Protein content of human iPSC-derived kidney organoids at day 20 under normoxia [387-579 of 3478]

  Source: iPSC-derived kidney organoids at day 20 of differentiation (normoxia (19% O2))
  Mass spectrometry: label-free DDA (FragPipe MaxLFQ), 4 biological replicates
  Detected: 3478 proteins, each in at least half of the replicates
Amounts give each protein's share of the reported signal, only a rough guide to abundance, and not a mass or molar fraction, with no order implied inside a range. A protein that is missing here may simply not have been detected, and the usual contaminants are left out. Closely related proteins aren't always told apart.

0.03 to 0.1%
{"gene": "ACTR1A", "protein_id": "P61163", "description": "Alpha-centractin"}
{"gene": "ACTR3", "protein_id": "P61158", "description": "Actin-related protein 3"}
{"gene": "AK3", "protein_id": "Q9UIJ7", "description": "GTP:AMP phosphotransferase AK3, mitochondrial"}
{"gene": "ALDH1A1", "protein_id": "P00352", "description": "Aldehyde dehydrogenase 1A1"}
{"gene": "ALDH7A1", "protein_id": "P49419", "description": "Alpha-aminoadipic semialdehyde dehydrogenase"}
{"gene": "ANXA4", "protein_id": "P09525", "description": "Annexin A4"}
{"gene": "ARF3", "protein_id": "P61204", "description": "ADP-ribosylation factor 3"}
{"gene": "ATIC", "protein_id": "P31939", "description": "Bifunctional purine biosynthesis protein ATIC"}
{"gene": "ATP5F1A", "protein_id": "P25705", "description": "ATP synthase F(1) complex subunit alpha, mitochondrial"}
{"gene": "ATP5F1D", "protein_id": "P30049", "description": "ATP synthase F(1) complex subunit delta, mitochondrial"}
{"gene": "ATP5MK", "protein_id": "Q96IX5", "description": "ATP synthase F(0) complex subunit k, mitochondrial"}
{"gene": "BDH2", "protein_id": "Q9BUT1", "description": "Dehydrogenase/reductase SDR family member 6"}
{"gene": "BTF3", "protein_id": "P20290", "description": "Transcription factor BTF3"}
{"gene": "CAPRIN1", "protein_id": "Q14444", "description": "Caprin-1"}
{"gene": "CCAR2", "protein_id": "Q8N163", "description": "Cell cycle and apoptosis regulator protein 2"}
{"gene": "CCT2", "protein_id": "P78371", "description": "T-complex protein 1 subunit beta"}
{"gene": "CCT5", "protein_id": "P48643", "description": "T-complex protein 1 subunit epsilon"}
{"gene": "CCT6A", "protein_id": "P40227", "description": "T-complex protein 1 subunit zeta"}
{"gene": "CDH11", "protein_id": "P55287", "description": "Cadherin-11"}
{"gene": "CDV3", "protein_id": "Q9UKY7", "description": "Protein CDV3 homolog"}
{"gene": "CLIC4", "protein_id": "Q9Y696", "description": "Chloride intracellular channel protein 4"}
{"gene": "CLU", "protein_id": "P10909", "description": "Clusterin"}
{"gene": "CNBP", "protein_id": "P62633", "description": "CCHC-type zinc finger nucleic acid binding protein"}
{"gene": "CNPY2", "protein_id": "Q9Y2B0", "description": "Protein canopy homolog 2"}
{"gene": "COL1A1", "protein_id": "P02452", "description": "Collagen alpha-1(I) chain"}
{"gene": "COL6A1", "protein_id": "P12109", "description": "Collagen alpha-1(VI) chain"}
{"gene": "COL6A3", "protein_id": "P12111", "description": "Collagen alpha-3(VI) chain"}
{"gene": "COTL1", "protein_id": "Q14019", "description": "Coactosin-like protein"}
{"gene": "CPXM1", "protein_id": "Q96SM3", "description": "Probable carboxypeptidase X1"}
{"gene": "CS", "protein_id": "O75390", "description": "Citrate synthase, mitochondrial"}
{"gene": "CTSD", "protein_id": "P07339", "description": "Cathepsin D"}
{"gene": "CYB5A", "protein_id": "P00167", "description": "Cytochrome b5"}
{"gene": "CYB5B", "protein_id": "O43169", "description": "Cytochrome b5 type B"}
{"gene": "DCTN2", "protein_id": "Q13561", "description": "Dynactin subunit 2"}
{"gene": "DDAH1", "protein_id": "O94760", "description": "N(G),N(G)-dimethylarginine dimethylaminohydrolase 1"}
{"gene": "DEK", "protein_id": "P35659", "description": "Protein DEK"}
{"gene": "DERPC", "protein_id": "P0CG12", "description": "Decreased expression in renal and prostate cancer protein"}
{"gene": "DHX15", "protein_id": "O43143", "description": "ATP-dependent RNA helicase DHX15"}
{"gene": "DYNLL1", "protein_id": "P63167", "description": "Dynein light chain 1, cytoplasmic"}
{"gene": "EEF1G", "protein_id": "P26641", "description": "Elongation factor 1-gamma"}
{"gene": "EIF4A2", "protein_id": "Q14240", "description": "Eukaryotic initiation factor 4A-II"}
{"gene": "EIF4E", "protein_id": "P06730", "description": "Eukaryotic translation initiation factor 4E"}
{"gene": "EIF4H", "protein_id": "Q15056", "description": "Eukaryotic translation initiation factor 4H"}
{"gene": "ELOB", "protein_id": "Q15370", "description": "Elongin-B"}
{"gene": "EZR", "protein_id": "P15311", "description": "Ezrin"}
{"gene": "FBL", "protein_id": "P22087", "description": "rRNA 2'-O-methyltransferase fibrillarin"}
{"gene": "FBLN1", "protein_id": "P23142", "description": "Fibulin-1"}
{"gene": "FKBP10", "protein_id": "Q96AY3", "description": "Peptidyl-prolyl cis-trans isomerase FKBP10"}
{"gene": "FKBP4", "protein_id": "Q02790", "description": "Peptidyl-prolyl cis-trans isomerase FKBP4"}
{"gene": "FLNB", "protein_id": "O75369", "description": "Filamin-B"}
{"gene": "FREM2", "protein_id": "Q5SZK8", "description": "FRAS1-related extracellular matrix protein 2"}
{"gene": "GGH", "protein_id": "Q92820", "description": "Gamma-glutamyl hydrolase"}
{"gene": "GNB1", "protein_id": "P62873", "description": "Guanine nucleotide-binding protein G(I)/G(S)/G(T) subunit beta-1"}
{"gene": "GTF2I", "protein_id": "P78347", "description": "General transcription factor II-I"}
{"gene": "H1-1", "protein_id": "Q02539", "description": "Histone H1.1"}
{"gene": "HINT1", "protein_id": "P49773", "description": "Adenosine 5'-monophosphoramidase HINT1"}
{"gene": "HMGN2", "protein_id": "P05204", "description": "Non-histone chromosomal protein HMG-17"}
{"gene": "HNRNPAB", "protein_id": "Q99729", "description": "Heterogeneous nuclear ribonucleoprotein A/B"}
{"gene": "HP1BP3", "protein_id": "Q5SSJ5", "description": "Heterochromatin protein 1-binding protein 3"}
{"gene": "HSPA4", "protein_id": "P34932", "description": "Heat shock 70 kDa protein 4"}
{"gene": "HYOU1", "protein_id": "Q9Y4L1", "description": "Hypoxia up-regulated protein 1"}
{"gene": "IGF2BP3", "protein_id": "O00425", "description": "Insulin-like growth factor 2 mRNA-binding protein 3"}
{"gene": "LSM3", "protein_id": "P62310", "description": "U6 snRNA-associated Sm-like protein LSm3"}
{"gene": "NAP1L4", "protein_id": "Q99733", "description": "Nucleosome assembly protein 1-like 4"}
{"gene": "NES", "protein_id": "P48681", "description": "Nestin"}
{"gene": "NHERF1", "protein_id": "O14745", "description": "Na(+)/H(+) exchange regulatory cofactor NHE-RF1"}
{"gene": "NID1", "protein_id": "P14543", "description": "Nidogen-1"}
{"gene": "NME1", "protein_id": "P15531", "description": "Nucleoside diphosphate kinase A"}
{"gene": "NPC2", "protein_id": "P61916", "description": "NPC intracellular cholesterol transporter 2"}
{"gene": "NUMA1", "protein_id": "Q14980", "description": "Nuclear mitotic apparatus protein 1"}
{"gene": "PA2G4", "protein_id": "Q9UQ80", "description": "Proliferation-associated protein 2G4"}
{"gene": "PABPC1", "protein_id": "P11940", "description": "Polyadenylate-binding protein 1"}
{"gene": "PABPN1", "protein_id": "Q86U42", "description": "Polyadenylate-binding protein 2"}
{"gene": "PAFAH1B3", "protein_id": "Q15102", "description": "Platelet-activating factor acetylhydrolase IB subunit alpha1"}
{"gene": "PAICS", "protein_id": "P22234", "description": "Bifunctional phosphoribosylaminoimidazole carboxylase/phosphoribosylaminoimidazole succinocarboxamide synthetase"}
{"gene": "PDAP1", "protein_id": "Q13442", "description": "28 kDa heat- and acid-stable phosphoprotein"}
{"gene": "PFDN2", "protein_id": "Q9UHV9", "description": "Prefoldin subunit 2"}
{"gene": "PGRMC2", "protein_id": "O15173", "description": "Membrane-associated progesterone receptor component 2"}
{"gene": "PHPT1", "protein_id": "Q9NRX4", "description": "14 kDa phosphohistidine phosphatase"}
{"gene": "PRKDC", "protein_id": "P78527", "description": "DNA-dependent protein kinase catalytic subunit"}
{"gene": "PSMA1", "protein_id": "P25786", "description": "Proteasome subunit alpha type-1"}
{"gene": "PSMA2", "protein_id": "P25787", "description": "Proteasome subunit alpha type-2"}
{"gene": "PSMA7", "protein_id": "O14818", "description": "Proteasome subunit alpha type-7"}
{"gene": "PSMB1", "protein_id": "P20618", "description": "Proteasome subunit beta type-1"}
{"gene": "PSMB3", "protein_id": "P49720", "description": "Proteasome subunit beta type-3"}
{"gene": "PSPC1", "protein_id": "Q8WXF1", "description": "Paraspeckle component 1"}
{"gene": "PUF60", "protein_id": "Q9UHX1", "description": "Poly(U)-binding-splicing factor PUF60"}
{"gene": "RAB7A", "protein_id": "P51149", "description": "Ras-related protein Rab-7a"}
{"gene": "RAD23B", "protein_id": "P54727", "description": "UV excision repair protein RAD23 homolog B"}
{"gene": "RBM14", "protein_id": "Q96PK6", "description": "RNA-binding protein 14"}
{"gene": "RBM39", "protein_id": "Q14498", "description": "RNA-binding protein 39"}
{"gene": "RBM4", "protein_id": "Q9BWF3", "description": "RNA-binding protein 4"}
{"gene": "RCC2", "protein_id": "Q9P258", "description": "Protein RCC2"}
{"gene": "RNH1", "protein_id": "P13489", "description": "Ribonuclease inhibitor"}
{"gene": "RPL13A", "protein_id": "P40429", "description": "Large ribosomal subunit protein uL13"}
{"gene": "RPL22", "protein_id": "P35268", "description": "Large ribosomal subunit protein eL22"}
{"gene": "RPL27", "protein_id": "P61353", "description": "Large ribosomal subunit protein eL27"}
{"gene": "RPL3", "protein_id": "P39023", "description": "Large ribosomal subunit protein uL3"}
{"gene": "RPL8", "protein_id": "P62917", "description": "Large ribosomal subunit protein uL2"}
{"gene": "RPL9", "protein_id": "P32969", "description": "Large ribosomal subunit protein uL6"}
{"gene": "RPN1", "protein_id": "P04843", "description": "Dolichyl-diphosphooligosaccharide--protein glycosyltransferase subunit 1"}
{"gene": "RPS11", "protein_id": "P62280", "description": "Small ribosomal subunit protein uS17"}
{"gene": "RPS4X", "protein_id": "P62701", "description": "Small ribosomal subunit protein eS4, X isoform"}
{"gene": "RPS7", "protein_id": "P62081", "description": "Small ribosomal subunit protein eS7"}
{"gene": "RTN4", "protein_id": "Q9NQC3", "description": "Reticulon-4"}
{"gene": "RUVBL1", "protein_id": "Q9Y265", "description": "RuvB-like 1"}
{"gene": "S100A13", "protein_id": "Q99584", "description": "Protein S100-A13"}
{"gene": "SARNP", "protein_id": "P82979", "description": "SAP domain-containing ribonucleoprotein"}
{"gene": "SEPTIN7", "protein_id": "Q16181", "description": "Septin-7"}
{"gene": "SF3B3", "protein_id": "Q15393", "description": "Splicing factor 3B subunit 3"}
{"gene": "SKP1", "protein_id": "P63208", "description": "S-phase kinase-associated protein 1"}
{"gene": "SLC25A3", "protein_id": "Q00325", "description": "Solute carrier family 25 member 3"}
{"gene": "SNRPA1", "protein_id": "P09661", "description": "U2 small nuclear ribonucleoprotein A'"}
{"gene": "SNRPE", "protein_id": "P62304", "description": "Small nuclear ribonucleoprotein E"}
{"gene": "SNRPF", "protein_id": "P62306", "description": "Small nuclear ribonucleoprotein F"}
{"gene": "SNU13", "protein_id": "P55769", "description": "NHP2-like protein 1"}
{"gene": "SRRM2", "protein_id": "Q9UQ35", "description": "Serine/arginine repetitive matrix protein 2"}
{"gene": "SRSF10", "protein_id": "O75494", "description": "Serine/arginine-rich splicing factor 10"}
{"gene": "SSBP1", "protein_id": "Q04837", "description": "Single-stranded DNA-binding protein, mitochondrial"}
{"gene": "SUPT16H", "protein_id": "Q9Y5B9", "description": "FACT complex subunit SPT16"}
{"gene": "TMEM109", "protein_id": "Q9BVC6", "description": "Voltage-gated monoatomic cation channel TMEM109"}
{"gene": "TOP1", "protein_id": "P11387", "description": "DNA topoisomerase 1"}
{"gene": "TUBB3", "protein_id": "Q13509", "description": "Tubulin beta-3 chain"}
{"gene": "TXNL1", "protein_id": "O43396", "description": "Thioredoxin-like protein 1"}
{"gene": "UBE2I", "protein_id": "P63279", "description": "SUMO-conjugating enzyme UBC9"}
{"gene": "UBQLN1", "protein_id": "Q9UMX0", "description": "Ubiquilin-1"}
{"gene": "UBR4", "protein_id": "Q5T4S7", "description": "E3 ubiquitin-protein ligase UBR4"}
{"gene": "VAPA", "protein_id": "Q9P0L0", "description": "Vesicle-associated membrane protein-associated protein A"}
{"gene": "XPO1", "protein_id": "O14980", "description": "Exportin-1"}

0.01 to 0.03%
{"gene": "ACO2", "accession": "Q99798", "name": "Aconitate hydratase, mitochondrial"}
{"gene": "AHNAK", "accession": "Q09666", "name": "Neuroblast differentiation-associated protein AHNAK"}
{"gene": "ARID3A", "accession": "Q99856", "name": "AT-rich interactive domain-containing protein 3A"}
{"gene": "ARPC5", "accession": "O15511", "name": "Actin-related protein 2/3 complex subunit 5"}
{"gene": "ATP1A1", "accession": "P05023", "name": "Sodium/potassium-transporting ATPase subunit alpha-1"}
{"gene": "ATP5PF", "accession": "P18859", "name": "ATP synthase peripheral stalk subunit F6, mitochondrial"}
{"gene": "CACYBP", "accession": "Q9HB71", "name": "Calcyclin-binding protein"}
{"gene": "CARHSP1", "accession": "Q9Y2V2", "name": "Calcium-regulated heat-stable protein 1"}
{"gene": "CLTA", "accession": "P09496", "name": "Clathrin light chain A"}
{"gene": "CLTC", "accession": "Q00610", "name": "Clathrin heavy chain 1"}
{"gene": "CPSF6", "accession": "Q16630", "name": "Cleavage and polyadenylation specificity factor subunit 6"}
{"gene": "CTBP1", "accession": "Q13363", "name": "C-terminal-binding protein 1"}
{"gene": "CYCS", "accession": "P99999", "name": "Cytochrome c"}
{"gene": "CZIB", "accession": "Q9NWV4", "name": "CXXC motif containing zinc binding protein"}
{"gene": "DAZAP1", "accession": "Q96EP5", "name": "DAZ-associated protein 1"}
{"gene": "DDX5", "accession": "P17844", "name": "Probable ATP-dependent RNA helicase DDX5"}
{"gene": "ECI1", "accession": "P42126", "name": "Enoyl-CoA delta isomerase 1, mitochondrial"}
{"gene": "ESD", "accession": "P10768", "name": "S-formylglutathione hydrolase"}
{"gene": "FAM98B", "accession": "Q52LJ0", "name": "Protein FAM98B"}
{"gene": "FASN", "accession": "P49327", "name": "Fatty acid synthase"}
{"gene": "FDPS", "accession": "P14324", "name": "Farnesyl pyrophosphate synthase"}
{"gene": "G3BP1", "accession": "Q13283", "name": "Ras GTPase-activating protein-binding protein 1"}
{"gene": "GSR", "accession": "P00390", "name": "Glutathione reductase, mitochondrial"}
{"gene": "GSTM3", "accession": "P21266", "name": "Glutathione S-transferase Mu 3"}
{"gene": "HDAC2", "accession": "Q92769", "name": "Histone deacetylase 2"}
{"gene": "HSD17B10", "accession": "Q99714", "name": "3-hydroxyacyl-CoA dehydrogenase type-2"}
{"gene": "IDH1", "accession": "O75874", "name": "Isocitrate dehydrogenase [NADP] cytoplasmic"}
{"gene": "IGF2BP2", "accession": "Q9Y6M1", "name": "Insulin-like growth factor 2 mRNA-binding protein 2"}
{"gene": "INS", "accession": "P01308", "name": "Insulin"}
{"gene": "LAMA1", "accession": "P25391", "name": "Laminin subunit alpha-1"}
{"gene": "LAMP1", "accession": "P11279", "name": "Lysosome-associated membrane glycoprotein 1"}
{"gene": "LRRC41", "accession": "Q15345", "name": "Leucine-rich repeat-containing protein 41"}
{"gene": "LSM8", "accession": "O95777", "name": "U6 snRNA-associated Sm-like protein LSm8"}
{"gene": "MAT2A", "accession": "P31153", "name": "S-adenosylmethionine synthase isoform type-2"}
{"gene": "NUCKS1", "accession": "Q9H1E3", "name": "Nuclear ubiquitous casein and cyclin-dependent kinase substrate 1"}
{"gene": "PAK2", "accession": "Q13177", "name": "Serine/threonine-protein kinase PAK 2"}
{"gene": "PPT1", "accession": "P50897", "name": "Palmitoyl-protein thioesterase 1"}
{"gene": "PSMD4", "accession": "P55036", "name": "26S proteasome non-ATPase regulatory subunit 4"}
{"gene": "QKI", "accession": "Q96PU8", "name": "KH domain-containing RNA-binding protein QKI"}
{"gene": "RPL18A", "accession": "Q02543", "name": "Large ribosomal subunit protein eL20"}
{"gene": "RPL30", "accession": "P62888", "name": "Large ribosomal subunit protein eL30"}
{"gene": "RPS27", "accession": "P42677", "name": "Small ribosomal subunit protein eS27"}
{"gene": "RTRAF", "accession": "Q9Y224", "name": "RNA transcription, translation and transport factor protein"}
{"gene": "SCRN1", "accession": "Q12765", "name": "Secernin-1"}
{"gene": "SEPTIN9", "accession": "Q9UHD8", "name": "Septin-9"}
{"gene": "SF3B1", "accession": "O75533", "name": "Splicing factor 3B subunit 1"}
{"gene": "SF3B2", "accession": "Q13435", "name": "Splicing factor 3B subunit 2"}
{"gene": "SF3B4", "accession": "Q15427", "name": "Splicing factor 3B subunit 4"}
{"gene": "SLC25A5", "accession": "P05141", "name": "ADP/ATP translocase 2"}
{"gene": "SLC25A6", "accession": "P12236", "name": "ADP/ATP translocase 3"}
{"gene": "SMAP", "accession": "O00193", "name": "Small acidic protein"}
{"gene": "SNRPB", "accession": "P14678", "name": "Small nuclear ribonucleoprotein-associated proteins B and B'"}
{"gene": "SNRPGP15", "accession": "A8MWD9", "name": "Putative small nuclear ribonucleoprotein G-like protein 15"}
{"gene": "SNX2", "accession": "O60749", "name": "Sorting nexin-2"}
{"gene": "SRI", "accession": "P30626", "name": "Sorcin"}
{"gene": "SSR1", "accession": "P43307", "name": "Translocon-associated protein subunit alpha"}
{"gene": "TIMM13", "accession": "Q9Y5L4", "name": "Mitochondrial import inner membrane translocase subunit Tim13"}
{"gene": "TMOD3", "accession": "Q9NYL9", "name": "Tropomodulin-3"}
{"gene": "TPM1", "accession": "P09493", "name": "Tropomyosin alpha-1 chain"}
{"gene": "TXNDC17", "accession": "Q9BRA2", "name": "Thioredoxin domain-containing protein 17"}
{"gene": "U2AF1L5", "accession": "P0DN76", "name": "Splicing factor U2AF 35 kDa subunit-like protein"}
{"gene": "UBE2V1", "accession": "Q13404", "name": "Ubiquitin-conjugating enzyme E2 variant 1"}
{"gene": "UQCRB", "accession": "P14927", "name": "Cytochrome b-c1 complex subunit 7"}
{"gene": "YWHAH", "accession": "Q04917", "name": "14-3-3 protein eta"}